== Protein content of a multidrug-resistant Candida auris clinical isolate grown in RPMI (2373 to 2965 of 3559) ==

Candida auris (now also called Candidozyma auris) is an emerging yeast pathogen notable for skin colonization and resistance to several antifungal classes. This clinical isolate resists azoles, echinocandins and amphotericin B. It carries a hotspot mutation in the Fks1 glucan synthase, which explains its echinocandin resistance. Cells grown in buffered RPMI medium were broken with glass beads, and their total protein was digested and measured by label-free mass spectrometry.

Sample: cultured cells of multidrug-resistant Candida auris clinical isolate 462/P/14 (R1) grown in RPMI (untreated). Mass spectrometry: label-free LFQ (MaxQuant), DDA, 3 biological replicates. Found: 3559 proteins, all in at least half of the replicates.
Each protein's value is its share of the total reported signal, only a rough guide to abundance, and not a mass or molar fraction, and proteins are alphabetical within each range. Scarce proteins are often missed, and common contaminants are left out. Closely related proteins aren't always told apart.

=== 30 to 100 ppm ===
gene	protein_name
B9J08_004345	FAD/NAD(P)-binding domain-containing protein

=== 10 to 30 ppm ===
gene	description
ADI1	1,2-dihydroxy-3-keto-5-methylthiopentene dioxygenase
B9J08_000011	Autophagy-related protein 11
B9J08_000022	Uncharacterized protein
B9J08_000032	ABC transporter domain-containing protein
B9J08_000034	Uncharacterized protein
B9J08_000047	Uncharacterized protein
B9J08_000097	N2227 domain-containing protein
B9J08_000103	Non-specific serine/threonine protein kinase
B9J08_000113	SUMO-conjugating enzyme UBC9
B9J08_000117	Uncharacterized protein
B9J08_000123	Vac14_Fig4_bd domain-containing protein
B9J08_000130	Associated with spindles and kinetochores protein 1
B9J08_000141	Protein phosphatase PP2A regulatory subunit B
B9J08_000168	Uncharacterized protein
B9J08_000170	Iron permease FTR1
B9J08_000171	Serine/threonine-protein kinase BUR1
B9J08_000175	Calcium-translocating P-type ATPase, PMCA-type
B9J08_000176	Uncharacterized protein
B9J08_000183	DUF2183 domain-containing protein
B9J08_000194	Branchpoint-bridging protein
B9J08_000196	Nucleoporin Nup82
B9J08_000198	Anaphase-promoting complex subunit 4 WD40 domain-containing protein
B9J08_000206	Protein transport protein SEC23
B9J08_000207	60S ribosomal subunit assembly/export protein LOC1
B9J08_000220	DUF3533 domain-containing protein
B9J08_000225	SGF29 C-terminal domain-containing protein
B9J08_000237	Uncharacterized protein
B9J08_000245	NUC153 domain-containing protein
B9J08_000247	DUF1753-domain-containing protein
B9J08_000250	BHLH domain-containing protein
B9J08_000252	Protein BIG1
B9J08_000259	HIG1 domain-containing protein
B9J08_000283	Secondary thiamine-phosphate synthase enzyme
B9J08_000290	Non-specific serine/threonine protein kinase
B9J08_000311	RNase_PH domain-containing protein
B9J08_000314	PX domain-containing protein
B9J08_000335	Small GTP-binding protein
B9J08_000358	Mitochondrial peculiar membrane protein 1
B9J08_000394	DNA replication complex GINS protein PSF3
B9J08_000400	Dol-P-Man:Man(5)GlcNAc(2)-PP-Dol alpha-1,3-mannosyltransferase
B9J08_000405	Uncharacterized protein
B9J08_000424	Holocytochrome c-type synthase
B9J08_000429	Uncharacterized protein
B9J08_000435	Phospholipid-transporting ATPase
B9J08_000443	Ras-GAP domain-containing protein
B9J08_000445	Putative transferase CAF17, mitochondrial
B9J08_000446	Choline/carnitine acyltransferase domain-containing protein
B9J08_000454	TPR_REGION domain-containing protein
B9J08_000482	Sodium/calcium exchanger membrane region domain-containing protein
B9J08_000504	Phosphoinositide 5-phosphatase
B9J08_000508	Protein kinase domain-containing protein
B9J08_000512	Thioesterase domain-containing protein
B9J08_000514	DNA repair and recombination protein RAD52
B9J08_000518	MHD domain-containing protein
B9J08_000521	Uncharacterized protein
B9J08_000523	Peptidase_M3 domain-containing protein
B9J08_000524	Non-specific serine/threonine protein kinase
B9J08_000529	Vacuolar protein sorting-associated protein 17
B9J08_000532	Uncharacterized protein
B9J08_000544	SET domain-containing protein
B9J08_000556	Golgi apparatus membrane protein TVP38
B9J08_000560	Cyclin-D1-binding protein 1-like N-terminal domain-containing protein
B9J08_000588	Ubiquitin-activating enzyme E1-like
B9J08_000607	Major facilitator superfamily (MFS) profile domain-containing protein
B9J08_000611	USP domain-containing protein
B9J08_000612	Ribosomal RNA-processing protein 43
B9J08_000630	Calcineurin-like phosphoesterase domain-containing protein
B9J08_000661	HSF_DOMAIN domain-containing protein
B9J08_000663	Uncharacterized protein
B9J08_000680	RING-type E3 ubiquitin transferase
B9J08_000690	DUF2013 domain-containing protein
B9J08_000691	SPX domain-containing protein
B9J08_000706	Chromatin modification-related protein EAF1
B9J08_000717	Uncharacterized protein
B9J08_000721	DNA-directed RNA polymerase III subunit RPC5
B9J08_000731	GPI ethanolamine phosphate transferase 3
B9J08_000753	Protein kinase domain-containing protein
B9J08_000762	Uncharacterized protein
B9J08_000779	Uncharacterized protein
B9J08_000782	FAD-binding FR-type domain-containing protein
B9J08_000786	Uncharacterized protein
B9J08_000804	Cation efflux protein transmembrane domain-containing protein
B9J08_000813	Epsilon-trimethyllysine 2-oxoglutarate dioxygenase
B9J08_000831	Cation/H+ exchanger transmembrane domain-containing protein
B9J08_000838	Threonylcarbamoyl-AMP synthase
B9J08_000845	CN hydrolase domain-containing protein
B9J08_000847	Protein-serine/threonine kinase
B9J08_000848	Peroxin-13
B9J08_000864	Mitochondrial thiamine pyrophosphate carrier 1
B9J08_000873	mRNA 3-end-processing protein YTH1
B9J08_000874	Fumarate reductase
B9J08_000881	Protein kinase domain-containing protein
B9J08_000887	DNA helicase
B9J08_000894	Ribosome biogenesis protein ALB1
B9J08_000899	Mitochondrial fission 1 protein
B9J08_000900	Alpha-1,3-glucosyltransferase
B9J08_000901	Uncharacterized protein
B9J08_000918	1,3-beta-glucanosyltransferase
B9J08_000921	Uncharacterized protein
B9J08_000923	SWR1-complex protein 4
B9J08_000924	ATPase
B9J08_000941	Trafficking protein particle complex subunit
B9J08_000942	Methyltransferase-like protein
B9J08_000949	2,4-dienoyl-CoA reductase [(3E)-enoyl-CoA-producing]
B9J08_000963	Uncharacterized protein
B9J08_000970	CAP-Gly domain-containing protein
B9J08_000974	C2H2-type domain-containing protein
B9J08_000977	Uncharacterized protein
B9J08_000978	Dolichyl-phosphate beta-glucosyltransferase
B9J08_000979	mRNA-capping enzyme subunit beta
B9J08_000985	Uncharacterized protein
B9J08_000989	2-dehydropantoate 2-reductase
B9J08_001000	Phosphatidic acid phosphatase type 2/haloperoxidase domain-containing protein
B9J08_001001	Small GTP-binding protein
B9J08_001007	DNA-directed RNA polymerase subunit
B9J08_001028	Uncharacterized protein
B9J08_001029	FeS_assembly_P domain-containing protein
B9J08_001042	Dsl1_C domain-containing protein
B9J08_001063	Nudix hydrolase domain-containing protein
B9J08_001078	Uncharacterized protein
B9J08_001079	WSC domain-containing protein
B9J08_001094	Casein kinase II subunit beta
B9J08_001107	Zn(2)-C6 fungal-type domain-containing protein
B9J08_001108	DNA repair protein RAD51 homolog
B9J08_001114	ATPase expression protein 1
B9J08_001121	Copper-fist domain-containing protein
B9J08_001138	Non-specific serine/threonine protein kinase
B9J08_001140	TBP-associated factor 4
B9J08_001152	Transcription factor 25
B9J08_001163	Kri1_C domain-containing protein
B9J08_001168	Uncharacterized protein
B9J08_001187	Mitochondrial outer membrane transport complex Sam37/metaxin N-terminal domain-containing protein
B9J08_001200	mRNA stability protein
B9J08_001217	DHHA2 domain-containing protein
B9J08_001236	ATP-dependent DNA helicase II subunit 1
B9J08_001255	Alpha-glucosidase
B9J08_001291	AB hydrolase-1 domain-containing protein
B9J08_001352	Peroxin/Ferlin domain-containing protein
B9J08_001353	rRNA-processing protein
B9J08_001359	UEV domain-containing protein
B9J08_001375	protein-histidine N-methyltransferase
B9J08_001378	BSD domain-containing protein
B9J08_001396	Ribosomal RNA-processing protein 41
B9J08_001398	Uncharacterized protein
B9J08_001400	Transcription initiation factor IIF subunit alpha
B9J08_001408	Thioredoxin domain-containing protein
B9J08_001422	Lipoyl synthase, mitochondrial
B9J08_001438	GAF domain-containing protein
B9J08_001443	RNI-like protein
B9J08_001451	Arginine N-methyltransferase 2
B9J08_001455	PI3K/PI4K domain-containing protein
B9J08_001463	Myosin motor domain-containing protein
B9J08_001474	DNA primase
B9J08_001475	Glycoside hydrolase family 5 domain-containing protein
B9J08_001485	Uncharacterized protein
B9J08_001495	DNA-directed RNA polymerase subunit
B9J08_001547	Uncharacterized protein
B9J08_001553	Geranylgeranyl pyrophosphate synthase
B9J08_001558	TauD domain-containing protein
B9J08_001567	Amino acid permease
B9J08_001576	Phospholipase D
B9J08_001597	Protein CMS1
B9J08_001598	tRNA uridine 5-carboxymethylaminomethyl modification enzyme GidA
B9J08_001605	Glutamate--cysteine ligase
B9J08_001608	EXS domain-containing protein
B9J08_001623	WD_REPEATS_REGION domain-containing protein
B9J08_001626	Transcription initiation factor TFIID subunit 2
B9J08_001632	RRM domain-containing protein
B9J08_001655	Uncharacterized protein
B9J08_001660	Amine oxidase
B9J08_001706	SUI1 domain-containing protein
B9J08_001727	Pex24p domain-containing protein
B9J08_001748	Uncharacterized protein
B9J08_001766	RRM domain-containing protein
B9J08_001775	Uncharacterized protein
B9J08_001795	Peptide:N-glycanase 1
B9J08_001800	UBX domain-containing protein
B9J08_001814	Glutathione peroxidase
B9J08_001836	Pre-rRNA-processing protein
B9J08_001837	Ribosome-recycling factor, mitochondrial
B9J08_001883	Glycolate oxidase, subunit GlcD
B9J08_001895	Uncharacterized protein
B9J08_001912	Elongator complex protein 3
B9J08_001918	Uncharacterized protein
B9J08_001921	Flavoprotein domain-containing protein
B9J08_001954	Uncharacterized protein
B9J08_001955	Metacaspase-1
B9J08_001960	DNA polymerase
B9J08_001972	Chromatin-remodeling ATPase INO80
B9J08_001977	Protein FMP42
B9J08_001992	Importin N-terminal domain-containing protein
B9J08_001994	Geranylgeranyl transferase type-2 subunit alpha
B9J08_001999	Aspartate-tRNA ligase
B9J08_002002	20S-pre-rRNA D-site endonuclease NOB1
B9J08_002014	Trafficking protein particle complex subunit
B9J08_002016	Mediator of RNA polymerase II transcription subunit 22
B9J08_002030	DNA mismatch repair protein
B9J08_002039	Nicotinamide-nucleotide adenylyltransferase
B9J08_002076	N-acetyltransferase domain-containing protein
B9J08_002081	U3 small nucleolar ribonucleoprotein IMP4
B9J08_002084	Uncharacterized protein
B9J08_002087	Auxin efflux carrier
B9J08_002096	Uncharacterized protein
B9J08_002097	Omp85 domain-containing protein
B9J08_002105	SSD domain-containing protein
B9J08_002113	Asparaginyl-tRNA synthetase
B9J08_002120	WD_REPEATS_REGION domain-containing protein
B9J08_002125	Uncharacterized protein
B9J08_002131	Uncharacterized protein
B9J08_002133	ABC1 domain-containing protein
B9J08_002139	SH3 domain-containing protein
B9J08_002151	Dipeptidyl aminopeptidase
B9J08_002164	Aminotran_1_2 domain-containing protein
B9J08_002178	Arrestin_C domain-containing protein
B9J08_002181	1-phosphatidylinositol-3-phosphate 5-kinase
B9J08_002184	Ubiquitin carboxyl-terminal hydrolase
B9J08_002189	HAD hydrolase
B9J08_002192	Nucleoporin
B9J08_002193	RNA helicase
B9J08_002200	Mmc1 C-terminal domain-containing protein
B9J08_002209	ATP-dependent RNA helicase DBP4
B9J08_002210	Uncharacterized protein
B9J08_002213	Cell division cycle protein 123
B9J08_002225	DNA primase large subunit
B9J08_002272	AMP_N domain-containing protein
B9J08_002284	Exonuclease domain-containing protein
B9J08_002294	Pre-mRNA-splicing factor CWC2
B9J08_002306	Translation machinery-associated protein 16
B9J08_002313	E3 ubiquitin-protein ligase PEP5
B9J08_002318	Uncharacterized protein
B9J08_002325	Endopolyphosphatase
B9J08_002338	tRNA pseudouridine(38-40) synthase
B9J08_002340	NEDD8-activating enzyme E1 regulatory subunit
B9J08_002347	Cleavage and polyadenylation specificity factor subunit 2
B9J08_002359	Actin patches distal protein 1
B9J08_002369	RING-type domain-containing protein
B9J08_002370	Mediator of RNA polymerase II transcription subunit 7
B9J08_002383	Uncharacterized protein
B9J08_002391	Thioredoxin domain-containing protein
B9J08_002400	Kinase
B9J08_002434	Major facilitator superfamily (MFS) profile domain-containing protein
B9J08_002445	Protein kinase domain-containing protein
B9J08_002463	Peptide hydrolase
B9J08_002480	Uncharacterized protein
B9J08_002536	Fatty acid hydroxylase domain-containing protein
B9J08_002539	DNA polymerase delta subunit 3
B9J08_002554	Nudix hydrolase domain-containing protein
B9J08_002572	Gfd2/YDR514C-like C-terminal domain-containing protein
B9J08_002580	Transcription initiation factor IIB
B9J08_002590	NOT2/NOT3/NOT5 C-terminal domain-containing protein
B9J08_002599	Uncharacterized protein
B9J08_002602	C2H2-type domain-containing protein
B9J08_002603	Ubiquitin thioesterase OTU1
B9J08_002611	Non-specific serine/threonine protein kinase
B9J08_002612	Uncharacterized protein
B9J08_002619	Methyltransferase type 11 domain-containing protein
B9J08_002621	Uncharacterized protein
B9J08_002622	Ribosomal protein L30
B9J08_002631	DUF155 domain-containing protein
B9J08_002634	Protein kinase domain-containing protein
B9J08_002649	General negative regulator of transcription subunit 4
B9J08_002650	Uncharacterized protein
B9J08_002654	Uncharacterized protein
B9J08_002662	DAGKc domain-containing protein
B9J08_002665	PIN domain-containing protein
B9J08_002666	Amino acid permease/ SLC12A domain-containing protein
B9J08_002672	Serine/threonine-protein phosphatase 2A activator
B9J08_002673	E3 ubiquitin-protein ligase listerin
B9J08_002692	NMO domain-containing protein
B9J08_002693	Large ribosomal subunit protein mL53
B9J08_002696	J domain-containing protein
B9J08_002697	Uncharacterized protein
B9J08_002704	Pre-mRNA-splicing factor SYF2
B9J08_002706	Uncharacterized protein
B9J08_002709	Uncharacterized protein
B9J08_002723	PH domain-containing protein
B9J08_002738	WSC domain-containing protein
B9J08_002741	WD_REPEATS_REGION domain-containing protein
B9J08_002750	Bromo domain-containing protein
B9J08_002756	Protein OS-9 homolog
B9J08_002764	Asparaginase
B9J08_002776	DDHD domain-containing protein
B9J08_002777	Uncharacterized protein
B9J08_002782	Flavin_Reduct domain-containing protein
B9J08_002787	DNA-directed RNA polymerase subunit
B9J08_002796	Uncharacterized protein
B9J08_002805	ANK_REP_REGION domain-containing protein
B9J08_002807	O-acyltransferase
B9J08_002811	Uncharacterized protein
B9J08_002820	Not3 domain-containing protein
B9J08_002829	non-specific serine/threonine protein kinase
B9J08_002832	DNA repair and recombination protein RAD26
B9J08_002835	Endoplasmic reticulum transmembrane protein
B9J08_002839	Uncharacterized protein
B9J08_002845	DNA ligase
B9J08_002856	Chitin synthase
B9J08_002860	Uncharacterized protein
B9J08_002861	Pre-mRNA-splicing factor RSE1
B9J08_002865	Rav1p_C domain-containing protein
B9J08_002867	CN hydrolase domain-containing protein
B9J08_002877	PH domain-containing protein
B9J08_002881	Histone domain-containing protein
B9J08_002891	Zn(2)-C6 fungal-type domain-containing protein
B9J08_002896	Protein kinase domain-containing protein
B9J08_002903	Uncharacterized protein
B9J08_002914	FAD synthase
B9J08_002915	BHLH domain-containing protein
B9J08_002916	Mtf2 domain-containing protein
B9J08_002917	Protein acetyllysine N-acetyltransferase
B9J08_002920	Glutaredoxin
B9J08_002930	Zn(2)-C6 fungal-type domain-containing protein
B9J08_002934	37S ribosomal protein mrp10, mitochondrial
B9J08_002939	Uncharacterized protein
B9J08_002941	Mediator of RNA polymerase II transcription subunit 14
B9J08_002942	Aa_trans domain-containing protein
B9J08_002956	Peptide N-acetyl-beta-D-glucosaminyl asparaginase amidase A N-terminal domain-containing protein
B9J08_002972	Peptide-methionine (R)-S-oxide reductase
B9J08_002975	Uncharacterized protein
B9J08_002980	ATPase synthesis protein 25
B9J08_002984	DNA helicase
B9J08_002985	Uncharacterized protein
B9J08_002991	Cupin_5 domain-containing protein
B9J08_003013	DNA helicase
B9J08_003014	SRP40_C domain-containing protein
B9J08_003018	Uncharacterized protein
B9J08_003030	Glu-AdT subunit F
B9J08_003042	Uncharacterized protein
B9J08_003044	TFIIIC_delta domain-containing protein
B9J08_003063	Uncharacterized protein
B9J08_003083	Aminodeoxychorismate lyase
B9J08_003130	Tr-type G domain-containing protein
B9J08_003135	Ribosomal protein L1
B9J08_003144	F-box domain-containing protein
B9J08_003153	Pyridoxal phosphate homeostasis protein
B9J08_003155	DNA polymerase alpha subunit B
B9J08_003157	GPI-anchor transamidase
B9J08_003173	Uncharacterized protein
B9J08_003176	CS domain-containing protein
B9J08_003188	Uncharacterized protein
B9J08_003193	Vps54 domain-containing protein
B9J08_003203	FGGY_C domain-containing protein
B9J08_003204	Uncharacterized protein
B9J08_003206	Uncharacterized protein
B9J08_003214	Vacuolar protein sorting-associated protein 62
B9J08_003219	Aminotran_1_2 domain-containing protein
B9J08_003220	Tubulin gamma chain
B9J08_003226	Cytochrome b5 heme-binding domain-containing protein
B9J08_003231	Carn_acyltransf domain-containing protein
B9J08_003236	Bul1 N-terminal domain-containing protein
B9J08_003241	Uncharacterized protein
B9J08_003247	RIC1 domain-containing protein
B9J08_003255	Uncharacterized protein
B9J08_003256	Threonyl-tRNA synthetase
B9J08_003281	non-specific serine/threonine protein kinase
B9J08_003297	Uncharacterized protein
B9J08_003303	tRNA(Phe) 7-((3-amino-3-carboxypropyl)-4-demethylwyosine(37)-N(4))-methyltransferase
B9J08_003311	Uncharacterized protein
B9J08_003324	Uncharacterized protein
B9J08_003346	CTLH domain-containing protein
B9J08_003353	Methionyl-tRNA formyltransferase, mitochondrial
B9J08_003356	Protein kinase domain-containing protein
B9J08_003377	tRNA (uracil-O(2)-)-methyltransferase
B9J08_003382	RRM domain-containing protein
B9J08_003387	Uncharacterized protein
B9J08_003390	Cyclin
B9J08_003406	Ribosomal RNA-processing protein 40
B9J08_003414	Uncharacterized protein
B9J08_003421	DNA topoisomerase I
B9J08_003431	Bola-like protein
B9J08_003434	Uncharacterized protein
B9J08_003450	Histone-lysine N-methyltransferase, H3 lysine-36 specific
B9J08_003452	4-aminobutyrate aminotransferase
B9J08_003459	Uncharacterized protein
B9J08_003460	ARID domain-containing protein
B9J08_003470	Trafficking protein particle complex III-specific subunit 85
B9J08_003483	Uncharacterized protein
B9J08_003489	Flavoprotein domain-containing protein
B9J08_003503	RRM domain-containing protein
B9J08_003521	Peptide hydrolase
B9J08_003536	Component of oligomeric Golgi complex 8
B9J08_003561	Glycerophosphocholine acyltransferase 1
B9J08_003574	Pre-mRNA-processing factor 19
B9J08_003576	RNA polymerase II subunit A C-terminal domain phosphatase
B9J08_003577	Transcription initiation factor TFIID subunit 8
B9J08_003594	USP domain-containing protein
B9J08_003603	Ketoreductase (KR) domain-containing protein
B9J08_003606	Mid2 domain-containing protein
B9J08_003633	Peroxisomal ATPase PEX6
B9J08_003638	Uncharacterized protein
B9J08_003640	WD_REPEATS_REGION domain-containing protein
B9J08_003641	tRNA-dihydrouridine(47) synthase
B9J08_003679	LisH domain-containing protein
B9J08_003685	Nudix hydrolase domain-containing protein
B9J08_003688	ATP-dependent rRNA helicase RRP3
B9J08_003713	tRNA 4-demethylwyosine synthase (AdoMet-dependent)
B9J08_003714	Alpha-1,3/1,6-mannosyltransferase ALG2
B9J08_003719	Mitochondrial carrier protein RIM2
B9J08_003729	Uncharacterized protein
B9J08_003738	Hydroxymethylbilane synthase
B9J08_003763	2-dehydropantoate 2-reductase
B9J08_003775	GPN-loop GTPase 3
B9J08_003802	Mitochondrial 15S rRNA processing factor CCM1
B9J08_003814	Histone acetyltransferase ESA1
B9J08_003815	Uncharacterized protein
B9J08_003816	Serine/threonine-protein phosphatase 2A activator
B9J08_003821	Sof1-like protein domain-containing protein
B9J08_003822	non-specific serine/threonine protein kinase
B9J08_003842	TAFII28 domain-containing protein
B9J08_003843	Uncharacterized protein
B9J08_003846	Leucine carboxyl methyltransferase 1
B9J08_003855	BRCT domain-containing protein
B9J08_003876	Uncharacterized protein
B9J08_003879	Chitin synthase
B9J08_003880	DNA replication complex GINS protein PSF2
B9J08_003892	AAA domain-containing protein
B9J08_003912	Peptidase A1 domain-containing protein
B9J08_003913	HPP transmembrane region domain-containing protein
B9J08_003924	Ras-GAP domain-containing protein
B9J08_003936	SANT domain-containing protein
B9J08_003939	WD_REPEATS_REGION domain-containing protein
B9J08_003947	BAR domain-containing protein
B9J08_003958	Uncharacterized protein
B9J08_003967	CRAL-TRIO domain-containing protein
B9J08_003985	Uncharacterized protein
B9J08_003997	Uncharacterized protein
B9J08_004010	Lysophospholipase
B9J08_004031	Uncharacterized protein
B9J08_004049	OBG-type G domain-containing protein
B9J08_004056	Uncharacterized protein
B9J08_004080	WD_REPEATS_REGION domain-containing protein
B9J08_004090	Component of oligomeric Golgi complex 2
B9J08_004094	Pre-mRNA-splicing factor ATP-dependent RNA helicase PRP16
B9J08_004095	Pantoate--beta-alanine ligase
B9J08_004120	BPL/LPL catalytic domain-containing protein
B9J08_004133	Proteasome activator BLM10
B9J08_004134	TMF_TATA_bd domain-containing protein
B9J08_004176	Triacylglycerol lipase
B9J08_004181	Exoribonuclease phosphorolytic domain-containing protein
B9J08_004187	Uncharacterized protein
B9J08_004190	WH2 domain-containing protein
B9J08_004196	MHD domain-containing protein
B9J08_004205	Endo/exonuclease/phosphatase domain-containing protein
B9J08_004216	Rab-GAP TBC domain-containing protein
B9J08_004233	AIP3 domain-containing protein
B9J08_004239	TLC domain-containing protein
B9J08_004251	Elongator complex protein 5
B9J08_004258	Kinetochore protein SPC25
B9J08_004259	Endonuclease/exonuclease/phosphatase domain-containing protein
B9J08_004262	Cell division control protein 45
B9J08_004274	Uncharacterized protein
B9J08_004301	DNA-directed DNA polymerase
B9J08_004320	rRNA-processing protein EFG1
B9J08_004336	TOMM system kinase/cyclase fusion protein
B9J08_004339	SH3 domain-containing protein
B9J08_004340	[RNA-polymerase]-subunit kinase
B9J08_004349	Adaptin_N domain-containing protein
B9J08_004360	Serine hydrolase domain-containing protein
B9J08_004420	AAA protein C-terminal winged helix domain-containing protein
B9J08_004422	Uncharacterized protein
B9J08_004440	Choline_kin_N domain-containing protein
B9J08_004442	Seipin
B9J08_004465	Uncharacterized protein
B9J08_004466	Gamma-glutamyltransferase
B9J08_004482	DUF1640 domain-containing protein
B9J08_004492	F-box domain-containing protein
B9J08_004494	Cation efflux protein transmembrane domain-containing protein
B9J08_004520	Uncharacterized protein
B9J08_004541	Uncharacterized protein
B9J08_004543	Very-long-chain (3R)-3-hydroxyacyl-CoA dehydratase
B9J08_004576	PLU-1-like protein
B9J08_004588	GTP-binding protein
B9J08_004596	Crossover junction endonuclease MUS81
B9J08_004621	RRM domain-containing protein
B9J08_004661	Uncharacterized protein
B9J08_004669	CBFD_NFYB_HMF domain-containing protein
B9J08_004670	TEL2-interacting protein 1
B9J08_004691	t-SNARE coiled-coil homology domain-containing protein
B9J08_004693	CAF1B/HIR1 beta-propeller domain-containing protein
B9J08_004695	CDP-diacylglycerol synthase
B9J08_004703	DUF3835 domain-containing protein
B9J08_004704	GPN-loop GTPase 2
B9J08_004708	Altered inheritance of mitochondria protein 24, mitochondrial
B9J08_004720	Myotubularin phosphatase domain-containing protein
B9J08_004727	Uncharacterized protein
B9J08_004729	Uncharacterized protein
B9J08_004731	Protein transport protein SEC23
B9J08_004736	Ribonuclease
B9J08_004774	Beta_elim_lyase domain-containing protein
B9J08_004778	Ornithine cyclodeaminase
B9J08_004784	Pre-mRNA-splicing factor SYF1
B9J08_004785	Protein kinase domain-containing protein
B9J08_004794	TUG-UBL1 domain-containing protein
B9J08_004800	DNA-directed RNA polymerase III subunit RPC6
B9J08_004804	3-hydroxyisobutyrate dehydrogenase
B9J08_004820	Zn(2)-C6 fungal-type domain-containing protein
B9J08_004822	BZIP domain-containing protein
B9J08_004826	Nucleolar complex protein 14
B9J08_004829	Mitochondrial carrier protein
B9J08_004848	ULP_PROTEASE domain-containing protein
B9J08_004851	MI domain-containing protein
B9J08_004859	Peptidyl-tRNA hydrolase
B9J08_004861	Zn(2)-C6 fungal-type domain-containing protein
B9J08_004864	PALP domain-containing protein
B9J08_004865	Uncharacterized protein
B9J08_004871	Uncharacterized protein
B9J08_004876	U2 small nuclear ribonucleoprotein A
B9J08_004907	JAB_MPN domain-containing protein
B9J08_004911	Uncharacterized protein
B9J08_004923	Protein kinase domain-containing protein
B9J08_004939	Autophagy_act_C domain-containing protein
B9J08_004948	Vacuolar protein sorting-associated protein 27
B9J08_004954	Origin recognition complex subunit 1
B9J08_004964	Skg3/CAF120-like PH-like domain-containing protein
B9J08_004972	Uncharacterized protein
B9J08_004979	Uncharacterized protein
B9J08_004983	Exosome complex component CSL4 C-terminal domain-containing protein
B9J08_004984	Uncharacterized protein
B9J08_005019	4HBT domain-containing protein
B9J08_005028	Amidohydrolase-related domain-containing protein
B9J08_005032	Mannosyltransferase
B9J08_005040	Protein FAF1
B9J08_005048	WD_REPEATS_REGION domain-containing protein
B9J08_005049	AP-3 complex subunit delta
B9J08_005052	PLD phosphodiesterase domain-containing protein
B9J08_005054	Delta 8-(E)-sphingolipid desaturase
B9J08_005064	Uncharacterized protein
B9J08_005066	Uncharacterized protein
B9J08_005098	GLC7-interacting protein 3
B9J08_005104	DUF1741 domain-containing protein
B9J08_005113	RNA polymerase II transcription factor B subunit 2
B9J08_005116	ATP-dependent RNA helicase DBP8
B9J08_005120	Protein SDA1
B9J08_005135	2,3-cyclic-nucleotide 3-phosphodiesterase
B9J08_005179	Abhydro_lipase domain-containing protein
B9J08_005196	Vid27 N-terminal domain-containing protein
B9J08_005197	Uncharacterized protein
B9J08_005210	Acetylornithine aminotransferase, mitochondrial
B9J08_005212	Mediator complex subunit 12
B9J08_005216	MAP kinase kinase kinase
B9J08_005222	Pre-rRNA-processing protein RIX1
B9J08_005233	Uncharacterized protein
B9J08_005235	TAP42-like protein
B9J08_005250	CYCLIN domain-containing protein
B9J08_005270	Sec1 family protein
B9J08_005273	Uncharacterized protein
B9J08_005284	Ribosomal RNA-processing protein 14/surfeit locus protein 6 C-terminal domain-containing protein
B9J08_005294	PH domain-containing protein
B9J08_005306	Uncharacterized protein
B9J08_005307	3-phosphoadenylylsulfate reductase
B9J08_005332	Metallophos domain-containing protein
B9J08_005343	Uncharacterized protein
B9J08_005360	AA_permease domain-containing protein
B9J08_005388	PWWP domain-containing protein
B9J08_005393	Type II protein arginine methyltransferase
B9J08_005401	LisH domain-containing protein
B9J08_005408	RING-type E3 ubiquitin transferase
B9J08_005417	Potassium channel tetramerisation-type BTB domain-containing protein
B9J08_005430	ABC transporter domain-containing protein
B9J08_005438	Zn(2)-C6 fungal-type domain-containing protein
B9J08_005441	STAS domain-containing protein
B9J08_005462	DNA replication complex GINS protein PSF1
B9J08_005468	GPN-loop GTPase
B9J08_005469	Uncharacterized protein
B9J08_005502	Uncharacterized protein
B9J08_005507	MMS1_N domain-containing protein
B9J08_005511	Urb2 domain-containing protein
B9J08_005513	Alcohol acetyltransferase
B9J08_005515	DNA polymerase
B9J08_005517	Uncharacterized protein
B9J08_005518	Uncharacterized protein
B9J08_005522	Uncharacterized protein
B9J08_005543	Uncharacterized protein
B9J08_005569	AB hydrolase-1 domain-containing protein
CLP1	mRNA cleavage and polyadenylation factor CLP1
DRE2	Fe-S cluster assembly protein DRE2
HER2	Glutamyl-tRNA(Gln) amidotransferase subunit A, mitochondrial
MED11	Mediator of RNA polymerase II transcription subunit 11
MED17	Mediator of RNA polymerase II transcription subunit 17
MED18	Mediator of RNA polymerase II transcription subunit 18
MED19	Mediator of RNA polymerase II transcription subunit 19
MED4	Mediator of RNA polymerase II transcription subunit 4
MED9	Mediator of RNA polymerase II transcription subunit 9
PAC1	Nuclear distribution protein PAC1
PAN2	PAN2-PAN3 deadenylation complex catalytic subunit PAN2
PAN3	PAN2-PAN3 deadenylation complex subunit PAN3
RRT14	Regulator of rDNA transcription 14
SUS1	Transcription and mRNA export factor SUS1
TAH18	NADPH-dependent diflavin oxidoreductase 1
TRM7	Putative tRNA (cytidine(32)/guanosine(34)-2-O)-methyltransferase
TRM8	tRNA (guanine-N(7)-)-methyltransferase
UNG1	Uracil-DNA glycosylase
UTR4	Enolase-phosphatase E1